Pseudomonas aeruginosa Mce/MlaD domain-containing protein (PA4454)

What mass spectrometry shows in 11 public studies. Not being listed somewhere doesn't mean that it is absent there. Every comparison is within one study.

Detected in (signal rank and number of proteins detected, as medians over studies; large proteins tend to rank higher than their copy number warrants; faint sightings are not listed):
cultured cells (Pseudomonas aeruginosa with Pseudomonas phage WCHPA-P1); #520 of 3400 (1 study)
cultured cells (Pseudomonas aeruginosa with Pseudomonas phage phiKZ); #520 of 3000 (2 studies, 410 to 620)
cultured cells; #660 of 3100 (8 studies, middle half 590 to 830)
intracellular in epithelial cells (Pseudomonas aeruginosa with Homo sapiens); #920 of 4200 (1 study)

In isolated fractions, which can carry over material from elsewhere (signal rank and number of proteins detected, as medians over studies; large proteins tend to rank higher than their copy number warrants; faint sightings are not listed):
cultured cells, extracellular vesicles; #170 of 1200 (1 study)

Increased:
carbenicillin (4 h) vs untreated 4 h control, in Pseudomonas aeruginosa clinical isolate LESB58 grown in cation-adjusted Mueller-Hinton broth: 3× (n=4)